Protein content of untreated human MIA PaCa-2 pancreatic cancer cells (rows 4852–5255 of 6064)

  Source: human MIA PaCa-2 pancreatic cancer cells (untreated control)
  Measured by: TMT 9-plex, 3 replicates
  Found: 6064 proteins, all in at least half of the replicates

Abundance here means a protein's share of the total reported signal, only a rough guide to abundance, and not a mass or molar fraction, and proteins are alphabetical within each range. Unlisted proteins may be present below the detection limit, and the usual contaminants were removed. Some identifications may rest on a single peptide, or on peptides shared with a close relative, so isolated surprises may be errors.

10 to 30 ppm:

| gene | description |
| --- | --- |
| ABCB6 | ATP-binding cassette sub-family B member 6 |
| ABL2 | Tyrosine-protein kinase ABL2 |
| ACTR3B | Actin-related protein 3B |
| ADD1 | Alpha-adducin |
| ADPGK | ADP-dependent glucokinase |
| AKAP11 | A-kinase anchor protein 11 |
| ALG11 | GDP-Man:Man(3)GlcNAc(2)-PP-Dol alpha-1,2-mannosyltransferase |
| ALG3 | Dol-P-Man:Man(5)GlcNAc(2)-PP-Dol alpha-1,3-mannosyltransferase |
| AMFR | E3 ubiquitin-protein ligase AMFR |
| ANAPC13 | Anaphase-promoting complex subunit 13 |
| ANKRD27 | Ankyrin repeat domain-containing protein 27 |
| ANO10 | Anoctamin-10 |
| AP5Z1 | AP-5 complex subunit zeta-1 |
| APBA3 | Amyloid-beta A4 precursor protein-binding family A member 3 |
| APOBEC3B | DNA dC->dU-editing enzyme APOBEC-3B |
| ARFGEF1 | Brefeldin A-inhibited guanine nucleotide-exchange protein 1 |
| ARFIP2 | Arfaptin-2 |
| ARID2 | AT-rich interactive domain-containing protein 2 |
| ARID4A | AT-rich interactive domain-containing protein 4A |
| ARL8A | ADP-ribosylation factor-like protein 8A |
| ARLN | Sarcoplasmic/endoplasmic reticulum calcium ATPase regulator ARLN |
| ARMC10 | Armadillo repeat-containing protein 10 |
| ARMC9 | LisH domain-containing protein ARMC9 |
| ARSA | Arylsulfatase A |
| ASB6 | Ankyrin repeat and SOCS box protein 6 |
| ATAD2B | ATPase family AAA domain-containing protein 2B |
| ATG16L1 | Autophagy-related protein 16-1 |
| ATG2A | Autophagy-related protein 2 homolog A |
| ATP11B | Phospholipid-transporting ATPase IF |
| ATP5MK | ATP synthase F(0) complex subunit k, mitochondrial |
| ATP6V0A2 | V-type proton ATPase 116 kDa subunit a 2 |
| ATPSCKMT | ATP synthase subunit C lysine N-methyltransferase |
| B4GALT7 | Beta-1,4-galactosyltransferase 7 |
| BACH1 | Transcription regulator protein BACH1 |
| BET1L | BET1-like protein |
| BOLA3 | BolA-like protein 3 |
| BORCS5 | BLOC-1-related complex subunit 5 |
| BRD1 | Bromodomain-containing protein 1 |
| BRF1 | Transcription factor IIIB 90 kDa subunit |
| BRPF1 | Peregrin |
| BRWD1 | Bromodomain and WD repeat-containing protein 1 |
| BTBD1 | BTB/POZ domain-containing protein 1 |
| C1orf122 | Uncharacterized protein C1orf122 |
| C1orf198 | Uncharacterized protein C1orf198 |
| C3orf33 | Protein C3orf33 |
| C9orf40 | Uncharacterized protein C9orf40 |
| CADM2 | Cell adhesion molecule 2 |
| CAMK1D | Calcium/calmodulin-dependent protein kinase type 1D |
| CAMKMT | Calmodulin-lysine N-methyltransferase |
| CASK | Peripheral plasma membrane protein CASK |
| CASP10 | Caspase-10 |
| CBFB | Core-binding factor subunit beta |
| CCDC146 | Coiled-coil domain-containing protein 146 |
| CCNYL1 | Cyclin-Y-like protein 1 |
| CCPG1 | Cell cycle progression protein 1 |
| CD276 | CD276 antigen |
| CDC42EP3 | Cdc42 effector protein 3 |
| CDC42EP4 | Cdc42 effector protein 4 |
| CDK5 | Cyclin-dependent kinase 5 |
| CDK5RAP2 | CDK5 regulatory subunit-associated protein 2 |
| CDKN2C | Cyclin-dependent kinase 4 inhibitor C |
| CEBPB | CCAAT/enhancer-binding protein beta |
| CEBPZOS | Protein CEBPZOS |
| CENPC | Centromere protein C |
| CENPE | Centromere-associated protein E |
| CEP350 | Centrosome-associated protein 350 |
| CETN3 | Centrin-3 |
| CHD3 | Chromodomain-helicase-DNA-binding protein 3 |
| CHURC1 | Protein Churchill |
| CLEC2B | C-type lectin domain family 2 member B |
| CMTM4 | CKLF-like MARVEL transmembrane domain-containing protein 4 |
| CMYA5 | Cardiomyopathy-associated protein 5 |
| CNIH4 | Protein cornichon homolog 4 |
| CNTNAP2 | Contactin-associated protein-like 2 |
| CNTRL | Centriolin |
| COG1 | Conserved oligomeric Golgi complex subunit 1 |
| COL18A1 | Collagen alpha-1(XVIII) chain |
| COMMD4 | COMM domain-containing protein 4 |
| COMMD7 | COMM domain-containing protein 7 |
| COQ10B | Coenzyme Q-binding protein COQ10 homolog B, mitochondrial |
| COX17 | Cytochrome c oxidase copper chaperone |
| CPNE7 | Copine-7 |
| CRTC2 | CREB-regulated transcription coactivator 2 |
| CSNK1D | Casein kinase I isoform delta |
| CSPP1 | Centrosome and spindle pole-associated protein 1 |
| CTBS | Di-N-acetylchitobiase |
| CTDSPL2 | CTD small phosphatase-like protein 2 |
| CXorf38 | Uncharacterized protein CXorf38 |
| DAB2IP | Disabled homolog 2-interacting protein |
| DERL2 | Derlin-2 |
| DMAC2L | ATP synthase subunit s, mitochondrial |
| DNA2 | DNA replication ATP-dependent helicase/nuclease DNA2 |
| DNAJB2 | DnaJ homolog subfamily B member 2 |
| DNAJC1 | DnaJ homolog subfamily C member 1 |
| DNAJC10 | DnaJ homolog subfamily C member 10 |
| DNAJC5 | DnaJ homolog subfamily C member 5 |
| DNM1L | Dynamin-1-like protein |
| DPY19L4 | Probable C-mannosyltransferase DPY19L4 |
| EPN2 | Epsin-2 |
| EREG | Proepiregulin |
| EYA3 | Protein phosphatase EYA3 |
| FAM111B | Serine protease FAM111B |
| FAM118A | Protein FAM118A |
| FAM83G | Protein FAM83G |
| FAM8A1 | Protein FAM8A1 |
| FBXL12 | F-box/LRR-repeat protein 12 |
| FBXL6 | F-box/LRR-repeat protein 6 |
| FBXO45 | F-box/SPRY domain-containing protein 1 |
| FCF1 | rRNA-processing protein FCF1 homolog |
| FEM1A | Protein fem-1 homolog A |
| FMNL1 | Formin-like protein 1 |
| FUT11 | GDP-fucose protein O-fucosyltransferase 4 |
| GALNT4 | Polypeptide N-acetylgalactosaminyltransferase 4 |
| GCAT | 2-amino-3-ketobutyrate coenzyme A ligase, mitochondrial |
| GFAP | Glial fibrillary acidic protein |
| GLT8D1 | Glycosyltransferase 8 domain-containing protein 1 |
| GMEB1 | Glucocorticoid modulatory element-binding protein 1 |
| GON7 | EKC/KEOPS complex subunit GON7 |
| GPATCH1 | G patch domain-containing protein 1 |
| GPX1 | Glutathione peroxidase 1 |
| GRID2 | Glutamate receptor ionotropic, delta-2 |
| GTF2A1 | Transcription initiation factor IIA subunit 1 |
| GTF3C6 | General transcription factor 3C polypeptide 6 |
| HAUS6 | HAUS augmin-like complex subunit 6 |
| HCFC1 | Host cell factor 1 |
| HDDC2 | 5'-deoxynucleotidase HDDC2 |
| HDHD3 | Haloacid dehalogenase-like hydrolase domain-containing protein 3 |
| HEBP2 | Heme-binding protein 2 |
| HECTD3 | E3 ubiquitin-protein ligase HECTD3 |
| HOXB8 | Homeobox protein Hox-B8 |
| HSPA6 | Heat shock 70 kDa protein 6 |
| ICMT | Protein-S-isoprenylcysteine O-methyltransferase |
| IFIT1 | Antiviral innate immune response effector IFIT1 |
| IFT122 | Intraflagellar transport protein 122 homolog |
| IFT81 | Intraflagellar transport protein 81 homolog |
| IQSEC1 | IQ motif and SEC7 domain-containing protein 1 |
| IRF2 | Interferon regulatory factor 2 |
| JADE3 | Protein Jade-3 |
| JUP | Junction plakoglobin |
| KATNB1 | Katanin p80 WD40 repeat-containing subunit B1 |
| KDM4A | Lysine-specific demethylase 4A |
| KDM5C | Lysine-specific demethylase 5C |
| KIAA0319L | Dyslexia-associated protein KIAA0319-like protein |
| KIAA1217 | Sickle tail protein homolog |
| KIF5A | Kinesin heavy chain isoform 5A |
| KLHL42 | Kelch-like protein 42 |
| KLHL7 | Kelch-like protein 7 |
| LAGE3 | EKC/KEOPS complex subunit LAGE3 |
| LAMA1 | Laminin subunit alpha-1 |
| LAMTOR5 | Ragulator complex protein LAMTOR5 |
| LEO1 | RNA polymerase-associated protein LEO1 |
| LETMD1 | LETM1 domain-containing protein 1 |
| LIAS | Lipoyl synthase, mitochondrial |
| LMO7 | LIM domain only protein 7 |
| LRCH4 | Leucine-rich repeat and calponin homology domain-containing protein 4 |
| LRRC8B | Volume-regulated anion channel subunit LRRC8B |
| LRRC9 | Leucine-rich repeat-containing protein 9 |
| LSM3 | U6 snRNA-associated Sm-like protein LSm3 |
| MED25 | Mediator of RNA polymerase II transcription subunit 25 |
| MINDY3 | Ubiquitin carboxyl-terminal hydrolase MINDY-3 |
| MITD1 | MIT domain-containing protein 1 |
| MPLKIP | M-phase-specific PLK1-interacting protein |
| MPV17 | Mitochondrial inner membrane protein Mpv17 |
| MRC2 | C-type mannose receptor 2 |
| MRPL52 | Large ribosomal subunit protein mL52 |
| MTMR6 | Phosphatidylinositol-3,5-bisphosphate 3-phosphatase MTMR6 |
| MYH10 | Myosin-10 |
| MYO7A | Unconventional myosin-VIIa |
| NADSYN1 | Glutamine-dependent NAD(+) synthetase |
| NANP | N-acylneuraminate-9-phosphatase |
| NCAPH2 | Condensin-2 complex subunit H2 |
| NDUFA6 | NADH dehydrogenase [ubiquinone] 1 alpha subcomplex subunit 6 |
| NEMP1 | Nuclear envelope integral membrane protein 1 |
| NEPRO | Nucleolus and neural progenitor protein |
| NES | Nestin |
| NEU3 | Sialidase-3 |
| NME2P1 | Putative nucleoside diphosphate kinase |
| NRBF2 | Nuclear receptor-binding factor 2 |
| NRM | Nurim |
| NSD1 | Histone-lysine N-methyltransferase, H3 lysine-36 specific |
| NSD3 | Histone-lysine N-methyltransferase NSD3 |
| NT5C3B | 7-methylguanosine phosphate-specific 5'-nucleotidase |
| NUDT15 | Nucleotide triphosphate diphosphatase NUDT15 |
| NUDT2 | Bis(5'-nucleosyl)-tetraphosphatase [asymmetrical] |
| OFD1 | Centriole and centriolar satellite protein OFD1 |
| OR6C76 | Olfactory receptor 6C76 |
| OXLD1 | Oxidoreductase-like domain-containing protein 1 |
| PALB2 | Partner and localizer of BRCA2 |
| PCCB | Propionyl-CoA carboxylase beta chain, mitochondrial |
| PCYOX1L | Prenylcysteine oxidase 1-like |
| PDE6D | Retinal rod rhodopsin-sensitive cGMP 3',5'-cyclic phosphodiesterase subunit delta |
| PDLIM4 | PDZ and LIM domain protein 4 |
| PDP2 | [Pyruvate dehydrogenase [acetyl-transferring]]-phosphatase 2, mitochondrial |
| PDSS2 | All trans-polyprenyl-diphosphate synthase PDSS2 |
| PHKA1 | Phosphorylase b kinase regulatory subunit alpha, skeletal muscle isoform |
| PI4K2B | Phosphatidylinositol 4-kinase type 2-beta |
| PIGU | GPI-anchor transamidase component PIGU |
| PIH1D1 | PIH1 domain-containing protein 1 |
| PKNOX1 | Homeobox protein PKNOX1 |
| PLEKHA2 | Pleckstrin homology domain-containing family A member 2 |
| PLEKHG6 | Pleckstrin homology domain-containing family G member 6 |
| PLEKHM2 | Pleckstrin homology domain-containing family M member 2 |
| PLEKHO2 | Pleckstrin homology domain-containing family O member 2 |
| PLS1 | Plastin-1 |
| PMF1 | Polyamine-modulated factor 1 |
| POGLUT1 | Protein O-glucosyltransferase 1 |
| POLA2 | DNA polymerase alpha subunit B |
| POLE4 | DNA polymerase epsilon subunit 4 |
| POLR2F | DNA-directed RNA polymerases I, II, and III subunit RPABC2 |
| POLR2K | DNA-directed RNA polymerases I, II, and III subunit RPABC4 |
| POLR3E | DNA-directed RNA polymerase III subunit RPC5 |
| PPIA | Peptidyl-prolyl cis-trans isomerase A |
| PPP1R16A | Protein phosphatase 1 regulatory subunit 16A |
| PPP2R2D | Serine/threonine-protein phosphatase 2A 55 kDa regulatory subunit B delta isoform |
| PRKAR1B | cAMP-dependent protein kinase type I-beta regulatory subunit |
| PRXL2B | Prostamide/prostaglandin F synthase |
| PTBP2 | Polypyrimidine tract-binding protein 2 |
| PTGR2 | Prostaglandin reductase 2 |
| PTPRD | Receptor-type tyrosine-protein phosphatase delta |
| PXMP2 | Peroxisomal membrane protein 2 |
| R3HDM4 | R3H domain-containing protein 4 |
| RADX | RPA-related protein RADX |
| RAI1 | Retinoic acid-induced protein 1 |
| RALBP1 | RalA-binding protein 1 |
| RAP2A | Ras-related protein Rap-2a |
| RASSF8 | Ras association domain-containing protein 8 |
| RBBP9 | Serine hydrolase RBBP9 |
| RBKS | Ribokinase |
| RETREG2 | Reticulophagy regulator 2 |
| RMI1 | RecQ-mediated genome instability protein 1 |
| RNASET2 | Ribonuclease T2 |
| RNF170 | E3 ubiquitin-protein ligase RNF170 |
| RPF1 | Ribosome production factor 1 |
| RPL26L1 | Ribosomal protein uL24-like |
| RPL36AL | Ribosomal protein eL42-like |
| RPUSD3 | Mitochondrial mRNA pseudouridine synthase RPUSD3 |
| RTL8B | Retrotransposon Gag-like protein 8B |
| S100A16 | Protein S100-A16 |
| SEC14L2 | SEC14-like protein 2 |
| SEMA4C | Semaphorin-4C |
| SH2D5 | SH2 domain-containing protein 5 |
| SLAIN2 | SLAIN motif-containing protein 2 |
| SLC25A46 | Mitochondrial outer membrane protein SLC25A46 |
| SLC39A1 | Zinc transporter ZIP1 |
| SLC43A1 | Large neutral amino acids transporter small subunit 3 |
| SLC6A9 | Sodium- and chloride-dependent glycine transporter 1 |
| SMIM12 | Small integral membrane protein 12 |
| SNAPC1 | snRNA-activating protein complex subunit 1 |
| SNX19 | Sorting nexin-19 |
| SORBS3 | Vinexin |
| SP110 | Sp110 nuclear body protein |
| SPEG | Striated muscle preferentially expressed protein kinase |
| sp_CAS1_BOVIN_ |  |
| sp_RASH_HUMAN_ |  |
| SRF | Serum response factor |
| STEAP3 | Metalloreductase STEAP3 |
| STK31 | Serine/threonine-protein kinase 31 |
| STX2 | Syntaxin-2 |
| SURF2 | Surfeit locus protein 2 |
| SYF2 | Pre-mRNA-splicing factor SYF2 |
| SYNGR1 | Synaptogyrin-1 |
| SYNJ2 | Synaptojanin-2 |
| TAF2 | Transcription initiation factor TFIID subunit 2 |
| TAOK3 | Serine/threonine-protein kinase TAO3 |
| TBC1D20 | TBC1 domain family member 20 |
| TBC1D22A | TBC1 domain family member 22A |
| TCEAL1 | Transcription elongation factor A protein-like 1 |
| TDP1 | Tyrosyl-DNA phosphodiesterase 1 |
| TFAP2A | Transcription factor AP-2-alpha |
| TGIF1 | Homeobox protein TGIF1 |
| TGS1 | Trimethylguanosine synthase |
| TINF2 | TERF1-interacting nuclear factor 2 |
| TLCD1 | TLC domain-containing protein 1 |
| TLE3 | Transducin-like enhancer protein 3 |
| TM7SF2 | Delta(14)-sterol reductase TM7SF2 |
| TMBIM1 | Protein lifeguard 3 |
| TMED3 | Transmembrane emp24 domain-containing protein 3 |
| TMEM115 | Transmembrane protein 115 |
| TMEM120A | Transmembrane protein 120A |
| TMEM161A | Transmembrane protein 161A |
| TNFRSF10A | Tumor necrosis factor receptor superfamily member 10A |
| TOMM7 | Mitochondrial import receptor subunit TOM7 homolog |
| TRIM14 | Tripartite motif-containing protein 14 |
| TRIM23 | E3 ubiquitin-protein ligase TRIM23 |
| TRIM3 | Tripartite motif-containing protein 3 |
| TRIM55 | Tripartite motif-containing protein 55 |
| TSR3 | 18S rRNA aminocarboxypropyltransferase |
| TTC38 | Tetratricopeptide repeat protein 38 |
| TUBB2B | Tubulin beta-2B chain |
| TXNRD3 | Thioredoxin reductase 3 |
| UNC93B1 | Protein unc-93 homolog B1 |
| USP25 | Ubiquitin carboxyl-terminal hydrolase 25 |
| USP48 | Ubiquitin carboxyl-terminal hydrolase 48 |
| USP54 | Ubiquitin carboxyl-terminal hydrolase 54 |
| VPS13C | Intermembrane lipid transfer protein VPS13C |
| VPS39 | Vam6/Vps39-like protein |
| XRCC3 | DNA repair protein XRCC3 |
| YJU2 | Splicing factor YJU2 |
| ZFAND5 | AN1-type zinc finger protein 5 |
| ZFPL1 | Zinc finger protein-like 1 |
| ZKSCAN1 | Zinc finger protein with KRAB and SCAN domains 1 |
| ZNF106 | Zinc finger protein 106 |
| ZNF24 | Zinc finger protein 24 |
| ZNF512 | Zinc finger protein 512 |
| ZNF629 | Zinc finger protein 629 |
| ZNF644 | Zinc finger protein 644 |
| ZNF768 | Zinc finger protein 768 |
| ZNHIT2 | Zinc finger HIT domain-containing protein 2 |

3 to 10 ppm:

| gene | protein name |
| --- | --- |
| ACTR8 | Actin-related protein 8 |
| ADGRE1 | Adhesion G protein-coupled receptor E1 |
| AGTRAP | Type-1 angiotensin II receptor-associated protein |
| AKAP10 | A-kinase anchor protein 10, mitochondrial |
| ANO1 | Anoctamin-1 |
| AP3M2 | AP-3 complex subunit mu-2 |
| ARFRP1 | ADP-ribosylation factor-related protein 1 |
| BBS12 | Chaperonin-containing T-complex member BBS12 |
| BUB1 | Mitotic checkpoint serine/threonine-protein kinase BUB1 |
| C1orf174 | UPF0688 protein C1orf174 |
| CAAP1 | Caspase activity and apoptosis inhibitor 1 |
| CACHD1 | VWFA and cache domain-containing protein 1 |
| CAMKK2 | Calcium/calmodulin-dependent protein kinase kinase 2 |
| CCDC88C | Protein Daple |
| CCNB2 | G2/mitotic-specific cyclin-B2 |
| CCNL1 | Cyclin-L1 |
| CDAN1 | Codanin-1 |
| CMC4 | Cx9C motif-containing protein 4 |
| COX6C | Cytochrome c oxidase subunit 6C |
| CPS1 | Carbamoyl-phosphate synthase [ammonia], mitochondrial |
| DCAF6 | DDB1- and CUL4-associated factor 6 |
| DCUN1D4 | DCN1-like protein 4 |
| DGKZ | Diacylglycerol kinase zeta |
| DMAC2 | Distal membrane-arm assembly complex protein 2 |
| DNAH8 | Dynein axonemal heavy chain 8 |
| EIF2B4 | Translation initiation factor eIF2B subunit delta |
| ELP4 | Elongator complex protein 4 |
| EME1 | Structure-specific endonuclease subunit EME1 |
| EPSTI1 | Epithelial-stromal interaction protein 1 |
| FADS1 | Acyl-CoA (8-3)-desaturase |
| FAM107B | Protein FAM107B |
| FAM171A2 | Protein FAM171A2 |
| FANCD2 | Fanconi anemia group D2 protein |
| FOXK2 | Forkhead box protein K2 |
| FTSJ1 | tRNA (cytidine(32)/guanosine(34)-2'-O)-methyltransferase |
| GNPTAB | N-acetylglucosamine-1-phosphotransferase subunits alpha/beta |
| GOSR1 | Golgi SNAP receptor complex member 1 |
| GPATCH2 | G patch domain-containing protein 2 |
| GRAMD1A | Protein Aster-A |
| HAUS4 | HAUS augmin-like complex subunit 4 |
| HIKESHI | Protein Hikeshi |
| ICOSLG | ICOS ligand |
| ILRUN | Protein ILRUN |
| ING1 | Inhibitor of growth protein 1 |
| IP6K1 | Inositol hexakisphosphate kinase 1 |
| JAM3 | Junctional adhesion molecule C |
| KCMF1 | E3 ubiquitin-protein ligase KCMF1 |
| KCTD1 | BTB/POZ domain-containing protein KCTD1 |
| KRIT1 | Krev interaction trapped protein 1 |
| LAMTOR2 | Ragulator complex protein LAMTOR2 |
| LARP1B | La-related protein 1B |
| LPIN2 | Phosphatidate phosphatase LPIN2 |
| LZTS2 | Leucine zipper putative tumor suppressor 2 |
| MANBAL | Protein MANBAL |
| MARK2 | Serine/threonine-protein kinase MARK2 |
| MARK3 | MAP/microtubule affinity-regulating kinase 3 |
| MED13 | Mediator of RNA polymerase II transcription subunit 13 |
| NDUFAF5 | Arginine-hydroxylase NDUFAF5, mitochondrial |
| NME6 | Nucleoside diphosphate kinase 6 |
| NRDE2 | Nuclear exosome regulator NRDE2 |
| NTHL1 | Endonuclease III-like protein 1 |
| OSBPL5 | Oxysterol-binding protein-related protein 5 |
| PARP2 | Poly [ADP-ribose] polymerase 2 |
| PEX16 | Peroxisomal membrane protein PEX16 |
| POLG2 | DNA polymerase subunit gamma-2 |
| POMGNT1 | Protein O-linked-mannose beta-1,2-N-acetylglucosaminyltransferase 1 |
| PRR12 | Proline-rich protein 12 |
| Q6ZSR9 | Uncharacterized protein FLJ45252 |
| QPCTL | Glutaminyl-peptide cyclotransferase-like protein |
| RLIM | E3 ubiquitin-protein ligase RLIM |
| RXRB | Retinoic acid receptor RXR-beta |
| SCFD2 | Sec1 family domain-containing protein 2 |
| SERINC5 | Serine incorporator 5 |
| SFN | 14-3-3 protein sigma |
| SLC20A2 | Sodium-dependent phosphate transporter 2 |
| SMTN | Smoothelin |
| SNX18 | Sorting nexin-18 |
| SYNE1 | Nesprin-1 |
| TFAP4 | Transcription factor AP-4 |
| TMEM177 | Transmembrane protein 177 |
| TMEM184C | Transmembrane protein 184C |
| TMEM263 | Transmembrane protein 263 |
| TMEM35B | Transmembrane protein 35B |
| TRPT1 | tRNA 2'-phosphotransferase 1 |
| TSC2 | Tuberin |
| TSPAN3 | Tetraspanin-3 |
| TUT4 | Terminal uridylyltransferase 4 |
| TXNDC15 | Thioredoxin domain-containing protein 15 |
| UBA52 | Ubiquitin-ribosomal protein eL40 fusion protein |
| VGF | Neurosecretory protein VGF |
| YIF1A | Protein YIF1A |
| ZCCHC7 | Zinc finger CCHC domain-containing protein 7 |
| ZFYVE1 | Zinc finger FYVE domain-containing protein 1 |
| ZNF131 | Zinc finger protein 131 |
| ZNF714 | Zinc finger protein 714 |
| ZNF761 | Zinc finger protein 761 |